# Bacteroides thetaiotaomicron BT_4458 pyridoxal kinase (EC 2.7.1.35)

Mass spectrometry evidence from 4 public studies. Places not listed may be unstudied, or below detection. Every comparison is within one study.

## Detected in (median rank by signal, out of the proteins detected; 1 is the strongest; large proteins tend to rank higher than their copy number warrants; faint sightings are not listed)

cultured cells; #820 of 1900 (3 studies, 740 to 1400)
cultured cells (Bacteroides thetaiotaomicron with Agathobacter rectalis); #1300 of 2000 (1 study)

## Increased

whole cells of Bacteroides thetaiotaomicron VPI-5482 | BT1221 (G6PDH) deletion vs wild type | 7.8x (n=6)
whole cells of Bacteroides thetaiotaomicron VPI-5482 | rokA (glucokinase) deletion vs wild type | 7.5x (n=5)
whole cells of Bacteroides thetaiotaomicron VPI-5482 | rokA deletion in ppGpp0 background vs ppGpp0 alone | 4.1x (n=6)